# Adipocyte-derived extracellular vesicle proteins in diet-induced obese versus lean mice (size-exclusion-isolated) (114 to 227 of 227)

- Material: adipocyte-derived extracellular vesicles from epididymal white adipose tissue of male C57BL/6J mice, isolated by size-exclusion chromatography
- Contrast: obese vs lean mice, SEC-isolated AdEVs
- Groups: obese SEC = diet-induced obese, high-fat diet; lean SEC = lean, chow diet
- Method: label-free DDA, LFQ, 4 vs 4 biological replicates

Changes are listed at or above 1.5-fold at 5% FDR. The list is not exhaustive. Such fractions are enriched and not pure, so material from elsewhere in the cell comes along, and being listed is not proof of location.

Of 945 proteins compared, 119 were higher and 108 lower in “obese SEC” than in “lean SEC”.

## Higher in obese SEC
Ldha (L-lactate dehydrogenase A chain): 2.5-fold, 4/4 agree; Glg1 (Golgi apparatus protein 1): 2.5-fold, 4/4 agree; Cavin3 (Caveolae-associated protein 3): 2.5-fold, 4/4 agree; Rdh11 (Retinol dehydrogenase 11): 2.4-fold, 4/4 agree; Psmb1 (Proteasome subunit beta type-1): 2.4-fold, 4/4 agree; Glud1 (Glutamate dehydrogenase 1, mitochondrial): 2.4-fold, 4/4 agree; Cyp4b1 (Cytochrome P450 4B1): 2.4-fold, 4/4 agree; Tmem33 (Transmembrane protein 33): 2.4-fold, 4/4 agree; Pkm (Pyruvate kinase PKM): 2.4-fold, 4/4 agree; Lnpk (Endoplasmic reticulum junction formation protein lunapark): 2.4-fold, 4/4 agree; App (Amyloid-beta precursor protein): 2.3-fold, 4/4 agree; Manf (Mesencephalic astrocyte-derived neurotrophic factor): 2.3-fold, 4/4 agree; Scp2 (Sterol carrier protein 2): 2.3-fold, 3/3 agree; Slc25a1 (Tricarboxylate transport protein, mitochondrial): 2.3-fold, 4/4 agree; Sptbn1 (Spectrin beta chain, non-erythrocytic 1): 2.2-fold, 4/4 agree; Aga (N(4)-(beta-N-acetylglucosaminyl)-L-asparaginase): 2.2-fold, 3/3 agree; Cd44 (CD44 antigen): 2.2-fold, 4/4 agree; Psma6 (Proteasome subunit alpha type-6): 2.2-fold, 4/4 agree; Acsl1 (Long-chain-fatty-acid--CoA ligase 1): 2.2-fold, 4/4 agree; Gda (Guanine deaminase): 2.2-fold, 3/3 agree; Mfge8 (Lactadherin): 2.2-fold, 4/4 agree; Psap (Prosaposin): 2.1-fold, 4/4 agree; Rpl10/Rpl10l (Large ribosomal subunit protein uL16): 2.1-fold, 4/4 agree; Elmod2 (ELMO domain-containing protein 2): 2.1-fold, 4/4 agree; Mlec (Malectin): 2.1-fold, 4/4 agree; Bpnt2 (Golgi-resident adenosine 3',5'-bisphosphate 3'-phosphatase): 2.1-fold, 4/4 agree; Lclat1 (Lysocardiolipin acyltransferase 1): 2.1-fold, 4/4 agree; Acsl5 (Long-chain-fatty-acid--CoA ligase 5): 2.1-fold, 4/4 agree; Rbp4 (Retinol-binding protein 4): 2-fold, 4/4 agree; Tgoln1/Tgoln2 (Trans-Golgi network integral membrane protein 1): 2-fold, 4/4 agree.
Arpc1b (Actin-related protein 2/3 complex subunit 1B): 2-fold, 3/3 agree; Golim4 (Golgi integral membrane protein 4): 2-fold, 4/4 agree; Mme (Neprilysin): 2-fold, 4/4 agree; Itga7 (Integrin alpha-7): 2-fold, 4/4 agree; B2m (Beta-2-microglobulin): 2-fold, 4/4 agree; Npr3 (Atrial natriuretic peptide receptor 3): 2-fold, 4/4 agree; Galnt2 (Polypeptide N-acetylgalactosaminyltransferase 2): 2-fold, 4/4 agree; Psmb5 (Proteasome subunit beta type-5): 1.9-fold, 4/4 agree; Cat (Catalase): 1.9-fold, 4/4 agree; Hadha (Trifunctional enzyme subunit alpha, mitochondrial): 1.9-fold, 4/4 agree; Slc38a10 (Solute carrier family 38 member 10): 1.9-fold, 4/4 agree; Hspa8 (Heat shock cognate 71 kDa protein): 1.9-fold, 4/4 agree; Tm9sf4 (Transmembrane 9 superfamily member 4): 1.9-fold, 4/4 agree; Anxa1 (Annexin A1): 1.9-fold, 4/4 agree; Psma4 (Proteasome subunit alpha type-4): 1.9-fold, 4/4 agree; Plin1 (Perilipin-1): 1.8-fold, 4/4 agree; Psmb6 (Proteasome subunit beta type-6): 1.8-fold, 4/4 agree; Atl3 (Atlastin-3): 1.8-fold, 4/4 agree; Lrpap1 (Alpha-2-macroglobulin receptor-associated protein): 1.8-fold, 4/4 agree; Gpd1 (Glycerol-3-phosphate dehydrogenase [NAD(+)], cytoplasmic): 1.8-fold, 4/4 agree; Tapbp (Tapasin): 1.7-fold, 4/4 agree; Hsd17b12 (Very-long-chain 3-oxoacyl-CoA reductase): 1.7-fold, 4/4 agree; Pcyox1 (Prenylcysteine oxidase 1): 1.7-fold, 4/4 agree; Myh9 (Myosin-9): 1.7-fold, 4/4 agree; Cyp20a1 (Cytochrome P450 20A1): 1.7-fold, 4/4 agree; Cdh13 (Cadherin-13): 1.7-fold, 4/4 agree; H2-K1 (H-2 class I histocompatibility antigen, K-B alpha chain): 1.6-fold, 4/4 agree; Tmed7 (Transmembrane emp24 domain-containing protein 7): 1.6-fold, 4/4 agree; Anpep (Aminopeptidase N): 1.5-fold, 4/4 agree; Calr (Calreticulin): 1.5-fold, 4/4 agree.

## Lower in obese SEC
Serpina3k (Serine protease inhibitor A3K): 2.5-fold, 4/4 agree; Pygb/Pygm (Glycogen phosphorylase, brain form): 2.5-fold, 3/3 agree; Mydgf (Myeloid-derived growth factor): 2.4-fold, 2/2 agree; Gsta3 (Glutathione S-transferase A3): 2.4-fold, 2/2 agree; Alg9 (Alpha-1,2-mannosyltransferase ALG9): 2.4-fold, 4/4 agree; Mogat1 (2-acylglycerol O-acyltransferase 1): 2.4-fold, 4/4 agree; Slc44a1 (Choline transporter-like protein 1): 2.4-fold, 4/4 agree; Vamp8 (Vesicle-associated membrane protein 8): 2.4-fold, 4/4 agree; Sdf4 (45 kDa calcium-binding protein): 2.3-fold, 3/3 agree; Magt1 (Dolichyl-diphosphooligosaccharide--protein glycosyltransferase subunit MAGT1): 2.3-fold, 4/4 agree.
Ccdc80 (Coiled-coil domain-containing protein 80): 2.3-fold, 2/2 agree; Slc1a5 (Neutral amino acid transporter B(0)): 2.3-fold, 3/3 agree; Ltbp1 (Latent-transforming growth factor beta-binding protein 1): 2.3-fold, 3/3 agree; Col14a1 (Collagen alpha-1(XIV) chain): 2.3-fold, 4/4 agree; Ptgis (Prostacyclin synthase): 2.3-fold, 4/4 agree; Dpp4 (Dipeptidyl peptidase 4): 2.2-fold, 4/4 agree; Retsat (All-trans-retinol 13,14-reductase): 2.2-fold, 4/4 agree; Atp6v0a2 (V-type proton ATPase 116 kDa subunit a 2): 2.2-fold, 4/4 agree; Asl (Argininosuccinate lyase): 2.2-fold, 4/4 agree; Rps18 (Small ribosomal subunit protein uS13): 2.2-fold, 4/4 agree.
Eftud2 (116 kDa U5 small nuclear ribonucleoprotein component): 2.2-fold, 3/3 agree; Man1a1 (Mannosyl-oligosaccharide 1,2-alpha-mannosidase IA): 2.1-fold, 3/3 agree; Bsg (Basigin): 2.1-fold, 4/4 agree; Chmp4b (Charged multivesicular body protein 4b): 2.1-fold, 3/3 agree; Hyou1 (Hypoxia up-regulated protein 1): 2.1-fold, 4/4 agree; Gnaq (Guanine nucleotide-binding protein G(q) subunit alpha): 2-fold, 4/4 agree; Serpina1d (Alpha-1-antitrypsin 1-4): 2-fold, 4/4 agree; Aoc3 (Amine oxidase [copper-containing] 3): 2-fold, 4/4 agree; Rcn1 (Reticulocalbin-1): 2-fold, 3/3 agree; Egfr (Epidermal growth factor receptor): 2-fold, 4/4 agree.
Stt3a (Dolichyl-diphosphooligosaccharide--protein glycosyltransferase subunit STT3A): 2-fold, 4/4 agree; Ganab (Neutral alpha-glucosidase AB): 1.9-fold, 4/4 agree; Atp6v1c1 (V-type proton ATPase subunit C 1): 1.9-fold, 3/3 agree; Htra1 (Serine protease HTRA1): 1.9-fold, 3/3 agree; Sntb2 (Beta-2-syntrophin): 1.9-fold, 2/2 agree; Fut8 (Alpha-(1,6)-fucosyltransferase): 1.9-fold, 4/4 agree; Rps25 (Small ribosomal subunit protein eS25): 1.9-fold, 4/4 agree; Aldh1a1 (Aldehyde dehydrogenase 1A1): 1.9-fold, 4/4 agree; Gstm1 (Glutathione S-transferase Mu 1): 1.9-fold, 4/4 agree; Tmem63b (Mechanosensitive cation channel TMEM63B): 1.8-fold, 3/3 agree.
Abcb1a/Abcb1b (ATP-dependent translocase ABCB1): 1.8-fold, 4/4 agree; Ermp1 (Endoplasmic reticulum metallopeptidase 1): 1.8-fold, 4/4 agree; Sun2 (SUN domain-containing protein 2): 1.8-fold, 4/4 agree; Sypl1 (Synaptophysin-like protein 1): 1.8-fold, 4/4 agree; Serpina1c/Serpina1a (Alpha-1-antitrypsin 1-3): 1.7-fold, 4/4 agree; Asph (Aspartyl/asparaginyl beta-hydroxylase): 1.7-fold, 4/4 agree; Cpne3 (Copine-3): 1.7-fold, 3/3 agree; Prkcsh (Glucosidase 2 subunit beta): 1.7-fold, 4/4 agree; Rpn2 (Dolichyl-diphosphooligosaccharide--protein glycosyltransferase subunit 2): 1.7-fold, 4/4 agree; Apmap (Adipocyte plasma membrane-associated protein): 1.7-fold, 4/4 agree.
Gpat3 (Glycerol-3-phosphate acyltransferase 3): 1.6-fold, 4/4 agree; Stt3b (Dolichyl-diphosphooligosaccharide--protein glycosyltransferase subunit STT3B): 1.6-fold, 4/4 agree; Pgrmc1 (Membrane-associated progesterone receptor component 1): 1.6-fold, 4/4 agree; Myl12b (Myosin regulatory light chain 12B): 1.5-fold, 4/4 agree.